Title: XP_020938694.1 smoothelin-like protein 1 in Sus scrofa

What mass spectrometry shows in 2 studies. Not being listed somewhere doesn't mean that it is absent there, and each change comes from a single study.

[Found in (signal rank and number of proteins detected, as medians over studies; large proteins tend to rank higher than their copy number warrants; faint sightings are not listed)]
skeletal muscle (thigh)  no. 680 of 1700 (1 study)
skeletal muscle (upper arm)  no. 730 of 1600 (1 study)
triceps brachii muscle  no. 620 of 950 (1 study)
skeletal muscle  no. 840 of 1800 (2 studies, 790 to 890)